**GLYMA_19G249000 (Peptidyl-prolyl cis-trans isomerase) in Glycine max**

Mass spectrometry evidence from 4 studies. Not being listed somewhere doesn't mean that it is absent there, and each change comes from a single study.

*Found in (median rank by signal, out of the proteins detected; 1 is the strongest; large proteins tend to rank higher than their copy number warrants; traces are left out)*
• radicle — #620 of 3100 (1 study)
• root — #1100 of 5500 (1 study)
• leaf — #1100 of 4500 (2 studies, 940 to 1300)